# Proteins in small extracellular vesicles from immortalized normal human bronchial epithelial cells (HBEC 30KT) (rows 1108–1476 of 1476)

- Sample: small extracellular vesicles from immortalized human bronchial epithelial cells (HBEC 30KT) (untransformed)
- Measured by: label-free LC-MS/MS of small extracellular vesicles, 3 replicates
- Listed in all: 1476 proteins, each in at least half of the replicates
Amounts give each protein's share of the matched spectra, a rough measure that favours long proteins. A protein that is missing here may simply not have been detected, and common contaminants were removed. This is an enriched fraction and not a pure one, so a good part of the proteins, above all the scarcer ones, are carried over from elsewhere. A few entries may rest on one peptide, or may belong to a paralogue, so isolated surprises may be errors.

| gene | protein | abundance (ppm) | usual location |
| --- | --- | --- | --- |
| LRRC47 | Leucine-rich repeat-containing protein 47 | 34 |  |
| FHL1 | Four and a half LIM domains protein 1 | 34 |  |
| TSN | Translin | 34 | cytoplasm and nucleus |
| GJB6 | Gap junction beta-6 protein | 34 | cell membrane and cell junction |
| BCAP31 | B-cell receptor-associated protein 31 | 34 | endoplasmic reticulum |
| NID1 | Nidogen-1 | 33 | secreted and extracellular space |
| SF3A2 | Splicing factor 3A subunit 2 | 33 | nucleus |
| GBE1 | 1,4-alpha-glucan-branching enzyme | 33 |  |
| ATP6V1B2 | V-type proton ATPase subunit B, brain isoform | 33 | apical cell membrane and melanosome |
| PI3 | Elafin | 33 | secreted |
| HMGA1 | High mobility group protein HMG-I/HMG-Y | 33 | nucleus and chromosome |
| BLVRA | Biliverdin reductase A | 33 | cytoplasm and cytosol |
| KCMF1 | E3 ubiquitin-protein ligase KCMF1 | 33 | cytoplasm and late endosome |
| GLB1 | Beta-galactosidase | 33 | lysosome and cytoplasm |
| ATP2B1 | Plasma membrane calcium-transporting ATPase 1 | 33 | cell membrane and basolateral cell membrane |
| ILK | Scaffold protein ILK | 33 | cell junction and focal adhesion |
| FZD6 | Frizzled-6 | 33 | membrane and cell membrane |
| MINPP1 | Multiple inositol polyphosphate phosphatase 1 | 33 | endoplasmic reticulum and secreted |
| CST3 | Cystatin-C | 33 | secreted |
| PLAT | Tissue-type plasminogen activator | 33 | secreted and extracellular space |
| BAIAP2 | BAR/IMD domain-containing adapter protein 2 | 33 | cytoplasm and membrane |
| CELSR2 | Cadherin EGF LAG seven-pass G-type receptor 2 | 32 | cell membrane |
| SLC7A1 | High affinity cationic amino acid transporter 1 | 32 | cell membrane |
| NHERF1 | Na(+)/H(+) exchange regulatory cofactor NHE-RF1 | 32 | cytoplasm and apical cell membrane |
| TOR1B | Torsin-1B | 32 | endoplasmic reticulum and nucleus |
| XPOT | Exportin-T | 32 | nucleus and cytoplasm |
| PKP2 | Plakophilin-2 | 32 | nucleus and cell junction |
| DST | Dystonin | 32 | cytoplasm and cytoskeleton |
| LNPEP | Leucyl-cystinyl aminopeptidase | 32 | cell membrane and secreted |
| CLINT1 | Clathrin interactor 1 | 32 | cytoplasm and perinuclear region |
| LAD1 | Ladinin-1 | 32 | secreted and extracellular space |
| OSTF1 | Osteoclast-stimulating factor 1 | 32 | cytoplasm |
| RPL10 | Large ribosomal subunit protein uL16 | 32 | cytoplasm |
| TOM1L1 | TOM1-like protein 1 | 32 | Golgi and endosome membrane |
| EPCAM | Epithelial cell adhesion molecule | 32 | lateral cell membrane and cell junction |
| RPL17 | Large ribosomal subunit protein uL22 | 32 | cytoplasm |
| EIF4E | Eukaryotic translation initiation factor 4E | 32 | cytoplasm and p-body |
| SF3B1 | Splicing factor 3B subunit 1 | 32 | nucleus |
| PHLDA3 | Pleckstrin homology-like domain family A member 3 | 32 | cytoplasm and membrane |
| AP2S1 | AP-2 complex subunit sigma | 31 | cell membrane and membrane |
| EIF5 | Eukaryotic translation initiation factor 5 | 31 | cytoplasm |
| WDR77 | Methylosome protein WDR77 | 31 | nucleus and cytoplasm |
| SEC23A | Protein transport protein Sec23A | 31 | cytoplasmic vesicle and copii-coated vesicle membrane |
| DNM1L | Dynamin-1-like protein | 31 | cytoplasm and cytosol |
| BUB3 | Mitotic checkpoint protein BUB3 | 31 | nucleus and chromosome |
| SCPEP1 | Retinoid-inducible serine carboxypeptidase | 31 | secreted |
| GCN1 | Stalled ribosome sensor GCN1 | 31 | cytoplasm |
| LYPLA1 | Acyl-protein thioesterase 1 | 31 | cytoplasm and cell membrane |
| HCFC1 | Host cell factor 1 | 31 | cytoplasm and nucleus |
| MVB12B | Multivesicular body subunit 12B | 31 | endosome and late endosome membrane |
| SELENOF | Selenoprotein F | 30 | endoplasmic reticulum |
| TP53BP1 | TP53-binding protein 1 | 30 | nucleus and chromosome |
| ENO2 | Gamma-enolase | 30 | cytoplasm and cell membrane |
| BANF1 | Barrier-to-autointegration factor | 30 | nucleus and chromosome |
| CNTN1 | Contactin-1 | 30 | cell membrane |
| RAB34 | Ras-related protein Rab-34 | 30 | cytoplasm and Golgi |
| RAB8A | Ras-related protein Rab-8A | 30 | cell membrane and Golgi |
| VASN | Vasorin | 30 | membrane and secreted |
| ZC3HAV1 | Zinc finger CCCH-type antiviral protein 1 | 30 | cytoplasm and nucleus |
| CD99 | CD99 antigen | 30 | membrane |
| FAM3C | Protein FAM3C | 30 | secreted and cytoplasmic vesicle |
| CSNK2A1 | Casein kinase II subunit alpha | 30 | nucleus |
| GLUL | Glutamine synthetase | 30 | cytoplasm and cytosol |
| KPNA3 | Importin subunit alpha-4 | 30 | cytoplasm and nucleus |
| SRSF2 | Serine/arginine-rich splicing factor 2 | 30 | nucleus and nucleoplasm |
| NIBAN1 | Protein Niban 1 | 30 | cytoplasm and membrane |
| IVL | Involucrin | 30 | cytoplasm |
| GIPC1 | PDZ domain-containing protein GIPC1 | 30 | cytoplasm and membrane |
| SRSF1 | Serine/arginine-rich splicing factor 1 | 30 | cytoplasm and nucleus |
| FAM120A | Constitutive coactivator of PPAR-gamma-like protein 1 | 29 | cytoplasm and cell membrane |
| PXN | Paxillin | 29 | cytoplasm and cytoskeleton |
| ATP6V1H | V-type proton ATPase subunit H | 29 | cytoplasmic vesicle and clathrin-coated vesicle membrane |
| MVD | Diphosphomevalonate decarboxylase | 29 | cytoplasm |
| H2AC20 | Histone H2A type 2-C | 29 | nucleus and chromosome |
| LSM2 | U6 snRNA-associated Sm-like protein LSm2 | 29 | nucleus |
| PHPT1 | 14 kDa phosphohistidine phosphatase | 29 | cytoplasm |
| PCK2 | Phosphoenolpyruvate carboxykinase [GTP], mitochondrial | 29 | mitochondrion |
| TAOK3 | Serine/threonine-protein kinase TAO3 | 29 | cytoplasm and cell membrane |
| NRP1 | Neuropilin-1 | 29 | secreted and mitochondrion |
| NCSTN | Nicastrin | 29 | membrane and cytoplasmic vesicle membrane |
| ROCK2 | Rho-associated protein kinase 2 | 29 | cytoplasm and cell membrane |
| SF3B2 | Splicing factor 3B subunit 2 | 29 | nucleus |
| SLC4A7 | Sodium bicarbonate cotransporter 3 | 29 | basolateral cell membrane and apical cell membrane |
| CUL2 | Cullin-2 | 29 | nucleus |
| SBDS | Ribosome maturation protein SBDS | 29 | cytoplasm and nucleus |
| IFITM3 | Interferon-induced transmembrane protein 3 | 29 | cell membrane and late endosome membrane |
| RAB1B | Ras-related protein Rab-1B | 28 | cytoplasm and membrane |
| CAMP | Cathelicidin antimicrobial peptide | 28 | secreted and vesicle |
| EIF4A2 | Eukaryotic initiation factor 4A-II | 28 |  |
| SLC30A1 | Proton-coupled zinc antiporter SLC30A1 | 28 | cell membrane and basolateral cell membrane |
| CSDE1 | Cold shock domain-containing protein E1 | 28 | cytoplasm and stress granule |
| SEPTIN10 | Septin-10 | 28 | cytoplasm and cytoskeleton |
| IGF2BP2 | Insulin-like growth factor 2 mRNA-binding protein 2 | 28 | nucleus and cytoplasm |
| NEDD4L | E3 ubiquitin-protein ligase NEDD4-like | 28 | cytoplasm and Golgi |
| AP3B1 | AP-3 complex subunit beta-1 | 28 | cytoplasmic vesicle and clathrin-coated vesicle membrane |
| UBA2 | SUMO-activating enzyme subunit 2 | 28 | cytoplasm and nucleus |
| HLA-A | HLA class I histocompatibility antigen, A alpha chain | 28 | cell membrane and endoplasmic reticulum |
| YAP1 | Transcriptional coactivator YAP1 | 28 | cytoplasm and nucleus |
| CHMP2B | Charged multivesicular body protein 2b | 28 | cytoplasm and cytosol |
| RPL15 | Large ribosomal subunit protein eL15 | 28 | cytoplasm |
| STAM | Signal transducing adapter molecule 1 | 28 | cytoplasm and early endosome membrane |
| SEMA3C | Semaphorin-3C | 28 | secreted |
| SELENOP | Selenoprotein P | 28 | secreted |
| NAA10 | N-alpha-acetyltransferase 10 | 28 | cytoplasm and nucleus |
| PPP6C | Serine/threonine-protein phosphatase 6 catalytic subunit | 28 | mitochondrion and cytoplasm |
| CORO1A | Coronin-1A | 28 | cytoplasm and cytoskeleton |
| VBP1 | Prefoldin subunit 3 | 27 | cytoplasm and nucleus |
| RALY | RNA-binding protein Raly | 27 | nucleus |
| PCDH7 | Protocadherin-7 | 27 | cell membrane |
| GYS1 | Glycogen [starch] synthase, muscle | 27 |  |
| TRIM25 | E3 ubiquitin/ISG15 ligase TRIM25 | 27 | cytoplasm and stress granule |
| DNAJC7 | DnaJ homolog subfamily C member 7 | 27 | cytoplasm and nucleus |
| BLVRB | Flavin reductase (NADPH) | 27 | cytoplasm |
| ANKFY1 | Rabankyrin-5 | 27 | cytoplasm and endosome membrane |
| UPP1 | Uridine phosphorylase 1 | 27 |  |
| UBTD1 | Ubiquitin domain-containing protein 1 | 27 |  |
| EML4 | Echinoderm microtubule-associated protein-like 4 | 27 | cytoplasm and cytoskeleton |
| SERPINI1 | Neuroserpin | 27 | secreted and cytoplasmic vesicle |
| EFTUD2 | 116 kDa U5 small nuclear ribonucleoprotein component | 27 | nucleus |
| MCAM | Cell surface glycoprotein MUC18 | 27 | membrane |
| AIMP1 | Aminoacyl tRNA synthase complex-interacting multifunctional protein 1 | 27 | nucleus and cytoplasm |
| RAB5B | Ras-related protein Rab-5B | 27 | cell membrane and early endosome membrane |
| TOP1 | DNA topoisomerase 1 | 27 | nucleus and nucleolus |
| CASK | Peripheral plasma membrane protein CASK | 27 | nucleus and cytoplasm |
| ADRM1 | Proteasomal ubiquitin receptor ADRM1 | 27 | cytoplasm and nucleus |
| ITGA1 | Integrin alpha-1 | 27 | membrane |
| SNRPB | Small nuclear ribonucleoprotein-associated proteins B and B' | 27 | cytoplasm and cytosol |
| TAX1BP3 | Tax1-binding protein 3 | 26 | cytoplasm and nucleus |
| VEGFC | Vascular endothelial growth factor C | 26 | secreted |
| ADAM15 | Disintegrin and metalloproteinase domain-containing protein 15 | 26 | endomembrane system and cell junction |
| THSD4 | Thrombospondin type-1 domain-containing protein 4 | 26 | secreted and extracellular space |
| PRKCI | Protein kinase C iota type | 26 | cytoplasm and membrane |
| BRK1 | Protein BRICK1 | 26 | cytoplasm and cytoskeleton |
| IGF2BP3 | Insulin-like growth factor 2 mRNA-binding protein 3 | 26 | nucleus and cytoplasm |
| MYOF | Myoferlin | 26 | cell membrane and nucleus |
| GALNT1 | Polypeptide N-acetylgalactosaminyltransferase 1 | 26 | Golgi and secreted |
| ABCF1 | ATP-binding cassette sub-family F member 1 | 26 | cytoplasm and nucleus |
| UAP1 | UDP-N-acetylhexosamine pyrophosphorylase | 26 | cytoplasm and cytosol |
| UCHL1 | Ubiquitin carboxyl-terminal hydrolase isozyme L1 | 26 | cytoplasm and endoplasmic reticulum |
| EIF3G | Eukaryotic translation initiation factor 3 subunit G | 26 | cytoplasm and nucleus |
| OXSR1 | Serine/threonine-protein kinase OSR1 | 26 | cytoplasm |
| ATXN2L | Ataxin-2-like protein | 26 | membrane and cytoplasm |
| HADHA | Trifunctional enzyme subunit alpha, mitochondrial | 25 | mitochondrion |
| GALNT5 | Polypeptide N-acetylgalactosaminyltransferase 5 | 25 | Golgi |
| PGLS | 6-phosphogluconolactonase | 25 | cytoplasm |
| CD2AP | CD2-associated protein | 25 | cytoplasm and cytoskeleton |
| ST3GAL1 | CMP-N-acetylneuraminate-beta-galactosamide-alpha-2,3-sialyltransferase 1 | 25 | Golgi and secreted |
| H1-0 | Histone H1.0 | 25 | nucleus and chromosome |
| UGDH | UDP-glucose 6-dehydrogenase | 25 |  |
| ECPAS | Proteasome adapter and scaffold protein ECM29 | 25 | endoplasmic reticulum and endosome |
| POLR1C | DNA-directed RNA polymerases I and III subunit RPAC1 | 25 | nucleus and nucleolus |
| SRGN | Serglycin | 25 | cytoplasmic granule and cytolytic granule |
| RCC1 | Regulator of chromosome condensation | 25 | nucleus and chromosome |
| NEDD4 | E3 ubiquitin-protein ligase NEDD4 | 25 | cytoplasm and nucleus |
| GFUS | GDP-L-fucose synthase | 25 |  |
| RPL37A | Large ribosomal subunit protein eL43 | 25 | cytoplasm |
| NRG1 | Pro-neuregulin-1, membrane-bound isoform | 25 | cell membrane and secreted |
| POSTN | Periostin | 25 | Golgi and secreted |
| TPD52 | Tumor protein D52 | 25 |  |
| PFKM | ATP-dependent 6-phosphofructokinase, muscle type | 25 | cytoplasm |
| ARFGEF1 | Brefeldin A-inhibited guanine nucleotide-exchange protein 1 | 25 | cytoplasm and perinuclear region |
| LIMS1 | LIM and senescent cell antigen-like-containing domain protein 1 | 25 | cell junction and focal adhesion |
| VWA1 | von Willebrand factor A domain-containing protein 1 | 25 | secreted and extracellular space |
| CHST11 | Carbohydrate sulfotransferase 11 | 24 | Golgi |
| ADGRL2 | Adhesion G protein-coupled receptor L2 | 24 | postsynaptic cell membrane |
| CHP1 | Calcineurin B homologous protein 1 | 24 | nucleus and cytoplasm |
| CSRP1 | Cysteine and glycine-rich protein 1 | 24 | nucleus |
| GNA13 | Guanine nucleotide-binding protein subunit alpha-13 | 24 | cell membrane and melanosome |
| GMPPA | Mannose-1-phosphate guanylyltransferase regulatory subunit alpha | 24 | cytoplasm |
| RPL19 | Large ribosomal subunit protein eL19 | 24 | cytoplasm |
| RPL36 | Large ribosomal subunit protein eL36 | 24 | cytoplasm and cytosol |
| COG2 | Conserved oligomeric Golgi complex subunit 2 | 24 | Golgi |
| ETFB | Electron transfer flavoprotein subunit beta | 24 | mitochondrion |
| MARCKSL1 | MARCKS-related protein | 24 | cytoplasm and cytoskeleton |
| CAPRIN1 | Caprin-1 | 24 | cytoplasm and cytoplasmic ribonucleoprotein granule |
| MITD1 | MIT domain-containing protein 1 | 24 | late endosome membrane and midbody |
| RPL26 | Large ribosomal subunit protein uL24 | 24 | cytoplasm |
| SNF8 | Vacuolar-sorting protein SNF8 | 24 | cytoplasm and endosome membrane |
| AKR7A2 | Aflatoxin B1 aldehyde reductase member 2 | 23 | mitochondrion and Golgi |
| LLGL1 | Lethal(2) giant larvae protein homolog 1 | 23 | early endosome membrane and Golgi |
| FBLIM1 | Filamin-binding LIM protein 1 | 23 | cell junction and focal adhesion |
| STX12 | Syntaxin-12 | 23 | endosome membrane and Golgi |
| SRI | Sorcin | 23 | cytoplasm and sarcoplasmic reticulum membrane |
| LRRC8A | Volume-regulated anion channel subunit LRRC8A | 23 | cell membrane and lysosome |
| NPTN | Neuroplastin | 23 | cell membrane and postsynaptic density |
| DDX19A | ATP-dependent RNA helicase DDX19A | 23 | cytoplasm and nucleus |
| HNRNPA1 | Heterogeneous nuclear ribonucleoprotein A1 | 23 | nucleus and cytoplasm |
| GAK | Cyclin-G-associated kinase | 23 | cytoplasm and perinuclear region |
| FLOT1 | Flotillin-1 | 23 |  |
| FKBP15 | FK506-binding protein 15 | 23 | cytoplasm and cell projection |
| CD46 | Membrane cofactor protein | 23 | cytoplasmic vesicle and secretory vesicle |
| SRP68 | Signal recognition particle subunit SRP68 | 23 | cytoplasm and nucleus |
| TUFM | Elongation factor Tu, mitochondrial | 23 | mitochondrion |
| CTSH | Pro-cathepsin H | 23 | lysosome |
| HTATSF1 | 17S U2 SnRNP complex component HTATSF1 | 23 | nucleus and chromosome |
| UBA3 | NEDD8-activating enzyme E1 catalytic subunit | 22 |  |
| EIF4B | Eukaryotic translation initiation factor 4B | 22 |  |
| SLC1A4 | Neutral amino acid transporter A | 22 | membrane and melanosome |
| GNPNAT1 | Glucosamine 6-phosphate N-acetyltransferase | 22 | Golgi and endosome membrane |
| MBP | Myelin basic protein | 22 | myelin membrane and nucleus |
| SLC5A3 | Sodium/myo-inositol cotransporter | 22 | apical cell membrane and basolateral cell membrane |
| GRWD1 | Glutamate-rich WD repeat-containing protein 1 | 22 | nucleus and nucleolus |
| DPY30 | Protein dpy-30 homolog | 22 | nucleus and Golgi |
| SERINC3 | Serine incorporator 3 | 22 | cell membrane and Golgi |
| PIK3C2A | Phosphatidylinositol 4-phosphate 3-kinase C2 domain-containing subunit alpha | 22 | cell membrane and cytoplasmic vesicle |
| NUDCD1 | NudC domain-containing protein 1 | 20 | cytoplasm and nucleus |
| EMG1 | Ribosomal RNA small subunit methyltransferase NEP1 | 20 | nucleus and nucleolus |
| ACADVL | Very long-chain specific acyl-CoA dehydrogenase, mitochondrial | 20 | mitochondrion |
| GOLIM4 | Golgi integral membrane protein 4 | 20 | Golgi and endosome membrane |
| TM9SF3 | Transmembrane 9 superfamily member 3 | 20 | membrane |
| GALE | UDP-glucose 4-epimerase | 20 |  |
| PDHB | Pyruvate dehydrogenase E1 component subunit beta, mitochondrial | 20 | mitochondrion |
| CSF1 | Macrophage colony-stimulating factor 1 | 20 | cell membrane and secreted |
| COG1 | Conserved oligomeric Golgi complex subunit 1 | 20 | Golgi |
| HIP1R | Huntingtin-interacting protein 1-related protein | 20 | cytoplasm and perinuclear region |
| NAPA | Alpha-soluble NSF attachment protein | 20 | cell membrane |
| SAP18 | Histone deacetylase complex subunit SAP18 | 20 | nucleus and cytoplasm |
| CRYBG1 | Beta/gamma crystallin domain-containing protein 1 | 20 |  |
| CSK | Tyrosine-protein kinase CSK | 20 | cytoplasm and cell membrane |
| ALDH3A1 | Aldehyde dehydrogenase, dimeric NADP-preferring | 20 | cytoplasm |
| GPC4 | Glypican-4 | 20 | cell membrane and secreted |
| CAVIN3 | Caveolae-associated protein 3 | 20 | cytoplasm and membrane |
| RPL13A | Large ribosomal subunit protein uL13 | 20 | cytoplasm |
| RELA | RELA protein | 20 |  |
| RANGAP1 | Ran GTPase-activating protein 1 | 20 | cytoplasm and nucleus |
| CORO2A | Coronin-2A | 20 |  |
| HADHB | Trifunctional enzyme subunit beta, mitochondrial | 20 | mitochondrion and endoplasmic reticulum |
| PMM2 | Phosphomannomutase 2 | 20 | cytoplasm |
| EIF1AX | Eukaryotic translation initiation factor 1A, X-chromosomal | 20 | cytoplasm |
| EVA1A | Protein eva-1 homolog A | 20 | endoplasmic reticulum and lysosome |
| MECP2 | Methyl-CpG-binding protein 2 | 20 | nucleus |
| MELTF | Melanotransferrin | 20 | cell membrane |
| PRPS1 | Ribose-phosphate pyrophosphokinase 1 | 20 |  |
| LONP1 | Lon protease homolog, mitochondrial | 20 |  |
| VTA1 | Vacuolar protein sorting-associated protein VTA1 homolog | 20 | cytoplasm and endosome membrane |
| EIF3K | Eukaryotic translation initiation factor 3 subunit K | 20 | nucleus and cytoplasm |
| ANO6 | Anoctamin-6 | 20 | cell membrane |
| GPX4 | Phospholipid hydroperoxide glutathione peroxidase GPX4 | 20 | mitochondrion and cytoplasm |
| PPID | Peptidyl-prolyl cis-trans isomerase D | 20 | cytoplasm and nucleus |
| RPL36A | Large ribosomal subunit protein eL42 | 20 | cytoplasm |
| HSPA4L | Heat shock 70 kDa protein 4L | 20 | cytoplasm and nucleus |
| PI4K2A | Phosphatidylinositol 4-kinase type 2-alpha | 20 | Golgi and membrane raft |
| ALDH18A1 | Delta-1-pyrroline-5-carboxylate synthase | 20 | mitochondrion |
| RPL21 | Large ribosomal subunit protein eL21 | 20 | cytoplasm and cytosol |
| TBCB | Tubulin-folding cofactor B | 20 | cytoplasm and cytoskeleton |
| DAGLB | Diacylglycerol lipase-beta | 20 | cell membrane |
| FEN1 | Flap endonuclease 1 | 20 | nucleus and nucleolus |
| MICALL1 | MICAL-like protein 1 | 20 | recycling endosome membrane and late endosome membrane |
| HSD17B10 | 3-hydroxyacyl-CoA dehydrogenase type-2 | 20 | mitochondrion |
| ALDH16A1 | Aldehyde dehydrogenase family 16 member A1 | 20 |  |
| SRP72 | Signal recognition particle subunit SRP72 | 20 | cytoplasm and endoplasmic reticulum |
| FAM98B | Protein FAM98B | 20 | nucleus and cytoplasm |
| TRAPPC3 | Trafficking protein particle complex subunit 3 | 20 | Golgi and endoplasmic reticulum |
| ARFIP1 | Arfaptin-1 | 20 | Golgi |
| RRP9 | U3 small nucleolar RNA-interacting protein 2 | 20 | nucleus and nucleolus |
| CSNK2A2 | Casein kinase II subunit alpha' | 20 | nucleus and cytoplasm |
| UNC45A | Protein unc-45 homolog A | 20 | cytoplasm and perinuclear region |
| ALDH1A1 | Aldehyde dehydrogenase 1A1 | 20 | cytoplasm and cytosol |
| RPS6KA1 | Ribosomal protein S6 kinase alpha-1 | 20 | nucleus and cytoplasm |
| TMC6 | Transmembrane channel-like protein 6 | 20 | endoplasmic reticulum and Golgi |
| HEG1 | Protein HEG homolog 1 | 20 | cell membrane and cell junction |
| ARHGEF1 | Rho guanine nucleotide exchange factor 1 | 20 | cytoplasm and membrane |
| CDA | Cytidine deaminase | 20 |  |
| TMEM30A | Cell cycle control protein 50A | 20 | membrane and cell membrane |
| ABCC1 | Multidrug resistance-associated protein 1 | 20 | cell membrane and basolateral cell membrane |
| LYN | Tyrosine-protein kinase Lyn | 20 | cell membrane and nucleus |
| IFNGR1 | Interferon gamma receptor 1 | 20 | cell membrane |
| METAP1 | Methionine aminopeptidase 1 | 20 | cytoplasm |
| ACSL3 | Fatty acid CoA ligase Acsl3 | 20 | mitochondrion and peroxisome |
| ATP6V0A1 | V-type proton ATPase 116 kDa subunit a 1 | 20 | cytoplasmic vesicle and clathrin-coated vesicle membrane |
| COG5 | Conserved oligomeric Golgi complex subunit 5 | 20 | cytoplasm and cytosol |
| SLC6A15 | Sodium-dependent neutral amino acid transporter B(0)AT2 | 20 | membrane |
| STK24 | Serine/threonine-protein kinase 24 | 20 |  |
| ACSL4 | Long-chain-fatty-acid--CoA ligase 4 | 20 | mitochondrion and peroxisome |
| GNAQ | Guanine nucleotide-binding protein G(q) subunit alpha | 20 | cell membrane and Golgi |
| EDC4 | Enhancer of mRNA-decapping protein 4 | 20 | cytoplasm and p-body |
| SEC23IP | SEC23-interacting protein | 20 | cytoplasmic vesicle and copii-coated vesicle membrane |
| RPL34 | Large ribosomal subunit protein eL34 | 20 | cytoplasm and cytosol |
| SUCLG2 | Succinate--CoA ligase [GDP-forming] subunit beta, mitochondrial | 20 | mitochondrion |
| EPS15L1 | Epidermal growth factor receptor substrate 15-like 1 | 20 | cell membrane and nucleus |
| SRRM2 | Serine/arginine repetitive matrix protein 2 | 20 | nucleus |
| LRPPRC | Leucine-rich PPR motif-containing protein, mitochondrial | 20 | mitochondrion and nucleus |
| RAB38 | Ras-related protein Rab-38 | 20 | cell membrane and melanosome |
| ETFA | Electron transfer flavoprotein subunit alpha, mitochondrial | 20 | mitochondrion |
| HMGB3 | High mobility group protein B3 | 20 | nucleus and chromosome |
| ELAVL1 | ELAV-like protein 1 | 20 | cytoplasm and nucleus |
| ACSS2 | Acetyl-coenzyme A synthetase, cytoplasmic | 20 | cytoplasm and cytosol |
| EDIL3 | EGF-like repeat and discoidin I-like domain-containing protein 3 | 20 | secreted |
| SLC20A1 | Sodium-dependent phosphate transporter 1 | 20 | cell membrane |
| SPINT2 | Kunitz-type protease inhibitor 2 | 20 | cell membrane and cytoplasm |
| EEF1E1 | Eukaryotic translation elongation factor 1 epsilon-1 | 20 | cytoplasm and cytosol |
| PANX1 | Pannexin-1 | 20 | cell membrane and endoplasmic reticulum |
| EMB | Embigin | 20 | cell membrane and synapse |
| MAP2K1 | Dual specificity mitogen-activated protein kinase kinase 1 | 20 | cytoplasm and cytoskeleton |
| PARVA | Alpha-parvin | 20 |  |
| SNRPD1 | Small nuclear ribonucleoprotein Sm D1 | 20 | cytoplasm and cytosol |
| ANPEP | Aminopeptidase N | 20 | cell membrane |
| STX6 | Syntaxin-6 | 20 | Golgi and recycling endosome membrane |
| FHL2 | Four and a half LIM domains protein 2 | 20 | cytoplasm and nucleus |
| RPL35 | Large ribosomal subunit protein uL29 | 20 | cytoplasm |
| DRG1 | Developmentally-regulated GTP-binding protein 1 | 20 | nucleus and cytoplasm |
| STAM2 | Signal transducing adapter molecule 2 | 20 | cytoplasm and early endosome membrane |
| PSMD9 | 26S proteasome non-ATPase regulatory subunit 9 | 20 |  |
| ATP6V1C1 | V-type proton ATPase subunit C 1 | 20 | cytoplasmic vesicle and secretory vesicle |
| TOMM34 | Mitochondrial import receptor subunit TOM34 | 20 | cytoplasm and mitochondrion |
| TCOF1 | Treacle protein | 20 | nucleus and nucleolus |
| CPM | Carboxypeptidase M | 20 | cell membrane |
| ACAT1 | Acetyl-CoA acetyltransferase, mitochondrial | 20 | mitochondrion |
| ATP6V1E1 | V-type proton ATPase subunit E 1 | 20 | apical cell membrane and cytoplasmic vesicle |
| RPS15 | Small ribosomal subunit protein uS19 | 20 | cytoplasm |
| CKMT1A | Creatine kinase U-type, mitochondrial | 20 | mitochondrion |
| GRB2 | Growth factor receptor-bound protein 2 | 20 | nucleus and cytoplasm |
| GPNMB | Transmembrane glycoprotein NMB | 20 | cell membrane and melanosome membrane |
| PARP1 | Poly [ADP-ribose] polymerase 1 | 20 | chromosome and nucleus |
| XPO7 | Exportin-7 | 20 | cytoplasm and nucleus |
| TM9SF4 | Transmembrane 9 superfamily member 4 | 20 | membrane and Golgi |
| SUPT16H | FACT complex subunit SPT16 | 20 | nucleus and chromosome |
| USP7 | Ubiquitin carboxyl-terminal hydrolase 7 | 20 | nucleus and cytoplasm |
| MYO1E | Unconventional myosin-Ie | 20 | cytoplasm and cytoskeleton |
| SRRT | Serrate RNA effector molecule homolog | 20 | nucleus and nucleoplasm |
| RPL31 | Large ribosomal subunit protein eL31 | 20 | cytoplasm |
| SNRPD3 | Small nuclear ribonucleoprotein Sm D3 | 20 | cytoplasm and cytosol |
| EPHB2 | Ephrin type-B receptor 2 | 20 | cell membrane and cell projection |
| GOLGA7 | Golgin subfamily A member 7 | 20 | Golgi |
| DDX21 | Nucleolar RNA helicase 2 | 20 | nucleus and nucleolus |
| FJX1 | Four-jointed box protein 1 | 20 | secreted |
| NQO1 | NAD(P)H dehydrogenase [quinone] 1 | 20 | cytoplasm and cytosol |
| ME2 | NAD-dependent malic enzyme, mitochondrial | 20 | mitochondrion |
| RPL9 | Large ribosomal subunit protein uL6 | 20 | cytoplasm |
| MCM2 | DNA replication licensing factor MCM2 | 20 | nucleus and chromosome |
| SSRP1 | FACT complex subunit SSRP1 | 20 | nucleus and nucleolus |
| FLOT2 | Flotillin-2 | 20 | cell membrane and membrane |
| GJA1 | Gap junction alpha-1 protein | 20 | cell membrane and cell junction |
| SNRPF | Small nuclear ribonucleoprotein F | 20 | cytoplasm and cytosol |
| MDK | Midkine | 20 | secreted |
| RPS19 | Small ribosomal subunit protein eS19 | 20 | cytoplasm and nucleus |
| PDLIM7 | PDZ and LIM domain protein 7 | 20 | cytoplasm and cytoskeleton |
| SQOR | Sulfide:quinone oxidoreductase, mitochondrial | 20 | mitochondrion |
| COL18A1 | Collagen alpha-1(XVIII) chain | 20 | secreted and extracellular space |
| SLC22A3 | Solute carrier family 22 member 3 | 20 | cell membrane and apical cell membrane |
| SERBP1 | SERPINE1 mRNA-binding protein 1 | 20 | cytoplasm and nucleus |
| CSNK2B | Casein kinase II subunit beta | 20 | nucleus |
| COL14A1 | Collagen alpha-1(XIV) chain | 20 | secreted and extracellular space |
| HS3ST1 | Heparan sulfate glucosamine 3-O-sulfotransferase 1 | 20 | Golgi |
| NAGK | N-acetyl-D-glucosamine kinase | 20 |  |
| ENG | Endoglin | 20 | cell membrane |
| RPS17 | Small ribosomal subunit protein eS17 | 20 | cytoplasm and nucleus |
| CDK1 | Cyclin-dependent kinase 1 | 20 | nucleus and cytoplasm |
| AIMP2 | Aminoacyl tRNA synthase complex-interacting multifunctional protein 2 | 20 | cytoplasm and cytosol |
| SNRNP200 | U5 small nuclear ribonucleoprotein 200 kDa helicase | 20 | nucleus |
| MAP7D1 | MAP7 domain-containing protein 1 | 20 | cytoplasm and cytoskeleton |
| SDHA | Succinate dehydrogenase [ubiquinone] flavoprotein subunit, mitochondrial | 20 | mitochondrion |
| FBN1 | Fibrillin-1 | 20 | secreted and extracellular space |
| OAT | Ornithine aminotransferase, mitochondrial | 20 | mitochondrion |
| PYCR3 | Pyrroline-5-carboxylate reductase 3 | 20 | cytoplasm |
| TM9SF2 | Transmembrane 9 superfamily member 2 | 20 | endosome membrane and Golgi |
| FN3KRP | Ketosamine-3-kinase | 20 |  |
| CRIP2 | Cysteine-rich protein 2 | 20 |  |
| KPNA2 | Importin subunit alpha-1 | 20 | cytoplasm and nucleus |
| GAR1 | H/ACA ribonucleoprotein complex subunit 1 | 20 | nucleus and nucleolus |
| SRP54 | Signal recognition particle subunit SRP54 | 20 | nucleus and cytoplasm |
| TMED10 | Transmembrane emp24 domain-containing protein 10 | 20 | endoplasmic reticulum and Golgi |
| LPXN | Leupaxin | 20 | cytoplasm and cell junction |
| JAK1 | Tyrosine-protein kinase JAK1 | 20 | endomembrane system |
| RPL32 | Large ribosomal subunit protein eL32 | 20 | cytoplasm |
| LMNB1 | Lamin-B1 | 20 | nucleus |
| FKBP1A | Peptidyl-prolyl cis-trans isomerase FKBP1A | 20 | cytoplasm and cytosol |
| NHSL3 | NHS-like protein 3 | 20 |  |
| UEVLD | Ubiquitin-conjugating enzyme E2 variant 3 | 20 |  |